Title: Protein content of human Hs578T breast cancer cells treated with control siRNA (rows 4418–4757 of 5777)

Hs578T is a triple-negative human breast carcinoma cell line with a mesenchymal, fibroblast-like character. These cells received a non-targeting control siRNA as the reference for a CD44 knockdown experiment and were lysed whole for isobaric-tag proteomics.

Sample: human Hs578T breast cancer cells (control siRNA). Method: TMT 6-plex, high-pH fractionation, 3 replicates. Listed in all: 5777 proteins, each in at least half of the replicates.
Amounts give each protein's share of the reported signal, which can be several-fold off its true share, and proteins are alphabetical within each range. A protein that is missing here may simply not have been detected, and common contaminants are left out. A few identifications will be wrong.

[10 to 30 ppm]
Alpha- and gamma-adaptin-binding protein p34 (AAGAB); ATP-binding cassette sub-family B member 10, mitochondrial (ABCB10); Adipose-secreted signaling protein (ADISSP); Guanidino acid hydrolase, mitochondrial (AGMAT); Aldehyde dehydrogenase family 16 member A1 (ALDH16A1); Retinaldehyde dehydrogenase 3 (ALDH1A3); GDP-Man:Man(3)GlcNAc(2)-PP-Dol alpha-1,2-mannosyltransferase (ALG11); Alpha-methylacyl-CoA racemase (AMACR); Ankyrin repeat and IBR domain-containing protein 1 (ANKIB1); Ankyrin repeat and MYND domain-containing protein 2 (ANKMY2); AP-3 complex subunit mu-2 (AP3M2); AP-5 complex subunit zeta-1 (AP5Z1); Cotranscriptional regulator ARB2A (ARB2A); ADP-ribosylation factor GTPase-activating protein 2 (ARFGAP2); Brefeldin A-inhibited guanine nucleotide-exchange protein 2 (ARFGEF2); Rho GTPase-activating protein 10 (ARHGAP10).
Rho GTPase-activating protein 12 (ARHGAP12); AT-rich interactive domain-containing protein 5B (ARID5B); E3 ubiquitin-protein ligase ARIH1 (ARIH1); ADP-ribosylation factor-like protein 8A (ARL8A); Autophagy-related protein 16-1 (ATG16L1); Copper transport protein ATOX1 (ATOX1); Renin receptor (ATP6AP2); Serine/threonine-protein kinase ATR (ATR); Beta-1,3-glucosyltransferase (B3GLCT); Beta-1,4-galactosyltransferase 4 (B4GALT4); B9 domain-containing protein 1 (B9D1); Brain-specific angiogenesis inhibitor 1-associated protein 2 (BAIAP2); Cholinesterase (BCHE); BH3-interacting domain death agonist (BID); Bridge-like lipid transfer protein family member 1 (BLTP1); 3'(2'),5'-bisphosphate nucleotidase 1 (BPNT1).
Integrator complex assembly factor BRAT1 (BRAT1); Bromodomain-containing protein 7 (BRD7); BRI3-binding protein (BRI3BP); Breast cancer metastasis-suppressor 1-like protein (BRMS1L); BSD domain-containing protein 1 (BSDC1); Essential for reactive oxygen species protein (C17orf62); Complement C1q tumor necrosis factor-related protein 1 (C1QTNF1); UPF0415 protein C7orf25 (C7orf25); Splicing factor Cactin (CACTIN); Calcium homeostasis modulator protein 5 (CALHM5); Calcium/calmodulin-dependent protein kinase type II subunit gamma (CAMK2G); Caspase recruitment domain-containing protein 10 (CARD10); Caspase-8 (CASP8); E3 SUMO-protein ligase CBX4 (CBX4); Cyclin-L1 (CCNL1); CD99 antigen-like protein 2 (CD99L2).
Cell division cycle protein 16 homolog (CDC16); Cell division cycle protein 20 homolog (CDC20); Cell division cycle protein 23 homolog (CDC23); Cyclin-dependent kinase 7 (CDK7); Centromere protein P (CENPP); Centrosomal protein of 85 kDa (CEP85); Ceramide synthase 5 (CERS5); Chromatin assembly factor 1 subunit B (CHAF1B); Chromodomain-helicase-DNA-binding protein 8 (CHD8); Inhibitor of nuclear factor kappa-B kinase subunit alpha (CHUK); CDGSH iron-sulfur domain-containing protein 3, mitochondrial (CISD3); Cytoskeleton-associated protein 2-like (CKAP2L); H(+)/Cl(-) exchange transporter 3 (CLCN3); Bis(monoacylglycero)phosphate synthase CLN5 (CLN5); CCR4-NOT transcription complex subunit 4 (CNOT4); Conserved oligomeric Golgi complex subunit 4 (COG4).
Conserved oligomeric Golgi complex subunit 6 (COG6); Collagen alpha-1(XIV) chain (COL14A1); Collagen alpha-1(II) chain (COL2A1); COMM domain-containing protein 1 (COMMD1); Catechol O-methyltransferase domain-containing protein 1 (COMTD1); Atypical kinase COQ8B, mitochondrial (COQ8B); Cytochrome c oxidase assembly protein COX11, mitochondrial (COX11); Cytochrome c oxidase subunit 7C, mitochondrial (COX7C); Peroxisomal carnitine O-octanoyltransferase (CROT); Sterol 26-hydroxylase, mitochondrial (CYP27A1); Death-associated protein 1 (DAP); Dephospho-CoA kinase domain-containing protein (DCAKD); Probable ATP-dependent RNA helicase DDX28 (DDX28); DENN domain-containing protein 4C (DENND4C); Disks large-associated protein 5 (DLGAP5); Delta and Notch-like epidermal growth factor-related receptor (DNER).
Dedicator of cytokinesis protein 1 (DOCK1); Dermatan-sulfate epimerase (DSE); Segment polarity protein dishevelled homolog DVL-3 (DVL3); ELL-associated factor 1 (EAF1); Etoposide-induced protein 2.4 homolog (EI24); Eukaryotic translation initiation factor 2-alpha kinase 3 (EIF2AK3); Eukaryotic translation initiation factor 4E type 2 (EIF4E2); Protein ELFN1 (ELFN1); Very long chain fatty acid elongase 1 (ELOVL1); Elongator complex protein 4 (ELP4); Elongator complex protein 6 (ELP6); Enolase-phosphatase E1 (ENOPH1); Alpha-endosulfine (ENSA); Ectopic P granules protein 5 homolog (EPG5); Exosome complex component CSL4 (EXOSC1); Exostosin-like 3 (EXTL3).
Fumarylacetoacetase (FAH); Protein FAM107B (FAM107B); Fanconi anemia group D2 protein (FANCD2); FERM, ARHGEF and pleckstrin domain-containing protein 2 (FARP2); F-box and leucine-rich repeat protein 20, isoform CRA_a (FBXL20); F-box only protein 17 (FBXO17); F-BAR and double SH3 domains protein 1 (FCHSD1); NADPH:adrenodoxin oxidoreductase, mitochondrial (FDXR); Four and a half LIM domains protein 3 (FHL3); Ribitol 5-phosphate transferase FKRP (FKRP); Protein FMC1 homolog (FMC1); Formin-binding protein 1 (FNBP1); Protein farnesyltransferase subunit beta (FNTB); FERM domain-containing protein 3 (FRMD3); GA-binding protein subunit beta-1 (GABPB1); Growth arrest-specific protein 6 (GAS6).
Glycerophosphodiester phosphodiesterase 1 (GDE1); Gem-associated protein 2 (GEMIN2); Glomulin (GLMN); Vesicle transport protein GOT1B (GOLT1B); G-protein coupled receptor 39 (GPR39); Glutathione S-transferase Mu 3 (GSTM3); Maleylacetoacetate isomerase (GSTZ1); General transcription factor IIH subunit 2 (GTF2H2); General transcription factor IIH subunit 4 (GTF2H4); 5-taurinomethyluridine-[tRNA] synthase subunit GTPB3, mitochondrial (GTPBP3); HAUS augmin-like complex subunit 5 (HAUS5); HAUS augmin-like complex subunit 7 (HAUS7); Probable helicase with zinc finger domain (HELZ); Probable E3 ubiquitin-protein ligase HERC4 (HERC4); Homocysteine-responsive endoplasmic reticulum-resident ubiquitin-like domain member 1 protein (HERPUD1); BLOC-2 complex member HPS3 (HPS3).
HCLS1-binding protein 3 (HS1BP3); Intraflagellar transport protein 25 homolog (HSPB11); Hyccin (HYCC1); Integrator complex subunit 5 (INTS5); Integrator complex subunit 8 (INTS8); Interferon regulatory factor 3 (IRF3); Ubiquitin-like protein ISG15 (ISG15); Isochorismatase domain-containing protein 1 (ISOC1); Inositol 1,4,5-trisphosphate-gated calcium channel ITPR2 (ITPR2); Bifunctional arginine demethylase and lysyl-hydroxylase JMJD6 (JMJD6); Potassium voltage-gated channel subfamily KQT member 5 (KCNQ5); BTB/POZ domain-containing protein KCTD5 (KCTD5); BTB/POZ domain-containing protein KCTD9 (KCTD9); Lysine-specific demethylase 3B (KDM3B); Uncharacterized protein KIAA0930 (KIAA0930); Putative monooxygenase p33MONOX (KIAA1191).
Uncharacterized protein KIAA1671 (KIAA1671); Kinesin-like protein KIF16B (KIF16B); Kinesin-like protein KIF22 (KIF22); Kinesin-like protein KIF3A (KIF3A); Kinesin-like protein KIF7 (KIF7); DNA/RNA-binding protein KIN17 (KIN); Krueppel-like factor 16 (KLF16); DNA ligase 4 (LIG4); Protein LLP homolog (LLPH); Lipase maturation factor 2 (LMF2); Lysyl oxidase homolog 1 (LOXL1); Acyl-CoA:lysophosphatidylglycerol acyltransferase 1 (LPGAT1); Low-density lipoprotein receptor-related protein 12 (LRP12); Protein LTV1 homolog (LTV1); LYR motif-containing protein 4 (LYRM4); MAD2L1-binding protein (MAD2L1BP).
Mitogen-activated protein kinase kinase kinase 11 (MAP3K11); Mitogen-activated protein kinase 7 (MAPK7); Microtubule-associated serine/threonine-protein kinase 2 (MAST2); Nucleotidyltransferase MB21D2 (MB21D2); Membrane-bound transcription factor site-1 protease (MBTPS1); Membrane-bound transcription factor site-2 protease (MBTPS2); Mediator of RNA polymerase II transcription subunit 1 (MED1); Mediator of RNA polymerase II transcription subunit 15 (MED15); Mediator of RNA polymerase II transcription subunit 17 (MED17); Mediator of RNA polymerase II transcription subunit 23 (MED23); Mediator of RNA polymerase II transcription subunit 24 (MED24); eEF1A lysine and N-terminal methyltransferase (METTL13); 12S rRNA N(4)-cytidine methyltransferase METTL15 (METTL15); RNA N(6)-adenosine-methyltransferase METTL16 (METTL16); Protein-L-histidine N-pros-methyltransferase (METTL9); MICAL-like protein 2 (MICALL2).
Calcium uptake protein 2, mitochondrial (MICU2); Calcium uptake protein 3, mitochondrial (MICU3); Protein ENL (MLLT1); Molybdenum cofactor biosynthesis protein 1 (MOCS1); Mortality factor 4-like protein 2 (MORF4L2); Large ribosomal subunit protein mL51 (MRPL51); Small ribosomal subunit protein bS21m (MRPS21); DNA mismatch repair protein Msh3 (MSH3); Methylsterol monooxygenase 1 (MSMO1); NADH-ubiquinone oxidoreductase chain 5 (MT-ND5); Myotubularin-related protein 9 (MTMR9); Mitochondrial transcription rescue factor 1 (MTRES1); Myosin-6 (MYH6); NCK-interacting protein with SH3 domain (NCKIPSD); NADH dehydrogenase [ubiquinone] 1 alpha subcomplex subunit 11 (NDUFA11); NADH dehydrogenase [ubiquinone] 1 alpha subcomplex subunit 3 (NDUFA3).
Putative nucleoside diphosphate kinase (NME2P1); N-myc-interactor (NMI); Glycylpeptide N-tetradecanoyltransferase (NMT2); Nucleoplasmin-3 (NPM3); Nuclear receptor-binding protein (NRBP1); Nuclear receptor-binding protein 2 (NRBP2); Non-structural maintenance of chromosomes element 4 homolog A (NSMCE4A); 5'(3')-deoxyribonucleotidase, cytosolic type (NT5C); NEDD8 ultimate buster 1 (NUB1); ADP-sugar pyrophosphatase (NUDT5); Opioid growth factor receptor (OGFR); Oxysterol-binding protein-related protein 5 (OSBPL5); tRNA N6-adenosine threonylcarbamoyltransferase (OSGEP); Inactive ubiquitin thioesterase OTULINL (OTULINL); Phosphofurin acidic cluster sorting protein 1 (PACS1); Protein PALS1 (PALS1).
Poly(A)-specific ribonuclease PARN (PARN); Protein mono-ADP-ribosyltransferase PARP9 (PARP9); Poly(rC)-binding protein 4 (PCBP4); Protocadherin-7 (PCDH7); Protocadherin gamma-A6 (PCDHGA6); Programmed cell death 1 ligand 2 (PDCD1LG2); Dual specificity calcium/calmodulin-dependent 3',5'-cyclic nucleotide phosphodiesterase 1C (PDE1C); PDZ and LIM domain protein 2 (PDLIM2); PDZ domain-containing protein 8 (PDZD8); Peroxisomal biogenesis factor 19 (PEX19); Phosphatase and actin regulator 1 (PHACTR1); Phosphorylated adapter RNA export protein (PHAX); Polyhomeotic-like protein 3 (PHC3); E3 SUMO-protein ligase PIAS2 (PIAS2); GPI ethanolamine phosphate transferase 1 (PIGN); Phosphatidylinositol 4,5-bisphosphate 3-kinase catalytic subunit alpha isoform (PIK3CA).
Pleckstrin homology domain-containing family M member 2 (PLEKHM2); Phosphomannomutase 1 (PMM1); DNA polymerase alpha subunit B (POLA2); DNA-directed RNA polymerase I subunit RPA43 (POLR1F); Amidophosphoribosyltransferase (PPAT); Protein phosphatase 1 regulatory subunit 14B (PPP1R14B); Serine/threonine-protein phosphatase 2A 56 kDa regulatory subunit gamma isoform (PPP2R5C); Serine/threonine-protein phosphatase 2B catalytic subunit gamma isoform (PPP3CC); Serine/threonine-protein phosphatase 4 regulatory subunit 2 (PPP4R2); Serine/threonine-protein phosphatase 6 regulatory subunit 1 (PPP6R1); Proline-rich protein PRCC (PRCC); 5'-AMP-activated protein kinase subunit beta-2 (PRKAB2); Paired mesoderm homeobox protein 1 (PRRX1); Prostaglandin reductase 1 (PTGR1); Queuine tRNA-ribosyltransferase accessory subunit 2 (QTRT2); Ras-related protein Rab-24 (RAB24).
Ras-related protein Rab-7L1 (RAB29); Ras-related protein Rab-4A (RAB4A); Ras-related protein Rap-2a (RAP2A); Rap guanine nucleotide exchange factor 2 (RAPGEF2); Ras association (RalGDS/AF-6) and pleckstrin homology domains 1, isoform CRA_b (RAPH1); Putative ribosome-binding factor A, mitochondrial (RBFA); RNA-binding motif protein, X-linked 2 (RBMX2); RCC1-like G exchanging factor-like protein (RCC1L); Ral guanine nucleotide dissociation stimulator-like 2 (RGL2); Rho-related GTP-binding protein RhoQ (RHOQ); Ribonuclease H2 subunit A (RNASEH2A); E3 ubiquitin-protein ligase RNF123 (RNF123); E3 ubiquitin-protein ligase RNF169 (RNF169); E3 ubiquitin-protein ligase RING2 (RNF2); Inactive tyrosine-protein kinase transmembrane receptor ROR1 (ROR1); Retinitis pigmentosa 9 protein (RP9).
Ribonuclease P protein subunit p25-like protein (RPP25L); Regulation of nuclear pre-mRNA domain-containing protein 1A (RPRD1A); Ribonucleoside-diphosphate reductase subunit M2 B (RRM2B); Lysine-specific demethylase 9 (RSBN1); RUN and FYVE domain-containing protein 2 (RUFY2); Stearoyl-CoA desaturase 5 (SCD5); Succinate dehydrogenase assembly factor 2, mitochondrial (SDHAF2); SEC14-like protein 2 (SEC14L2); Histone-lysine N-methyltransferase SETD2 (SETD2); Actin-histidine N-methyltransferase (SETD3); Beta-sarcoglycan (SGCB); Small glutamine-rich tetratricopeptide repeat-containing protein beta (SGTB); SH3 and PX domain-containing protein 2A (SH3PXD2A); Paired amphipathic helix protein Sin3b (SIN3B); Signal-induced proliferation-associated 1-like protein 2 (SIPA1L2); Mitochondrial adenyl nucleotide antiporter SLC25A25 (SLC25A25).
Solute carrier family 25 member 36 (SLC25A36); Solute carrier family 2, facilitated glucose transporter member 5 (SLC2A5); Solute carrier family 38 member 10 (SLC38A10); Sodium/myo-inositol cotransporter (SLC5A3); Mothers against decapentaplegic homolog 3 (SMAD3); Nonsense-mediated mRNA decay factor SMG8 (SMG8); Nonsense-mediated mRNA decay factor SMG9 (SMG9); SNARE-associated protein Snapin (SNAPIN); Sorting nexin-14 (SNX14); Sorting nexin-15 (SNX15); Spermatogenesis-associated serine-rich protein 2 (SPATS2); Protein spinster homolog 1 (SPNS1); Testican-1 (SPOCK1); SLIT-ROBO Rho GTPase-activating protein 1 (SRGAP1); Serine/threonine-protein kinase 16 (STK16); Serine/threonine-protein kinase 38-like (STK38L).
Sushi domain-containing protein 5 (SUSD5); Synaptogyrin-1 (SYNGR1); TBC1 domain family member 13 (TBC1D13); TBC1 domain family member 4 (TBC1D4); Transcription elongation factor A protein 2 (TCEA2); T-complex protein 11-like protein 1 (TCP11L1); Transcriptional enhancer factor TEF-1 (TEAD1); Terminal nucleotidyltransferase 4B (TENT4B); Probable tRNA(His) guanylyltransferase (THG1L); Mitochondrial import inner membrane translocase subunit Tim17-B (TIMM17B); Metalloproteinase inhibitor 2 (TIMP2); Thymidine kinase 2, mitochondrial (TK2); Transmembrane protein 131 (TMEM131); Transmembrane protein 181 (TMEM181); Transmembrane protein 222 (TMEM222); Transmembrane protein 45A (TMEM45A).
Trinucleotide repeat-containing gene 18 protein (TNRC18); Two pore channel protein 1 (TPCN1); Trafficking protein particle complex subunit 2-like protein (TRAPPC2L); Trafficking protein particle complex subunit 6B (TRAPPC6B); Zinc finger protein RFP (TRIM27); Transient receptor potential cation channel subfamily M member 7 (TRPM7); Tetratricopeptide repeat protein 27 (TTC27); Tetratricopeptide repeat protein 7B (TTC7B); UDP-N-acetylhexosamine pyrophosphorylase-like protein 1 (UAP1L1); Ubiquitin-associated protein 1 (UBAP1); Ubiquitin-associated protein 2 (UBAP2); Ubiquitin-conjugating enzyme E2 H (UBE2H); (E3-independent) E2 ubiquitin-conjugating enzyme (UBE2O); Ubiquitin-protein ligase E3A (UBE3A); Ubiquilin-2 (UBQLN2); E3 ubiquitin-protein ligase UBR1 (UBR1).
Ubiquitin carboxyl-terminal hydrolase 36 (USP36); Vascular endothelial zinc finger 1 (VEZF1); Vacuolar ATPase assembly protein VMA22 (VMA22); Wings apart-like protein homolog (WAPL); WD repeat and FYVE domain-containing protein 2 (WDFY2); WD repeat-containing protein 62 (WDR62); Bifunctional 3'-5' exonuclease/ATP-dependent helicase WRN (WRN); Exportin-4 (XPO4); 3'-5' RNA helicase YTHDC2 (YTHDC2); Zinc finger and BTB domain-containing protein 20 (ZBTB20); Zinc finger and BTB domain-containing protein 4 (ZBTB4); Zinc finger CCHC domain-containing protein 9 (ZCCHC9); Palmitoyltransferase ZDHHC2 (ZDHHC2); Zinc finger FYVE domain-containing protein 9 (ZFYVE9); Zinc finger protein 143 (ZNF143); Zinc finger protein 276 (ZNF276).
Zinc finger protein 318 (ZNF318); Zinc finger protein 41 (ZNF41); Zinc finger protein 592 (ZNF592); Zinc finger and SCAN domain-containing protein 21 (ZSCAN21).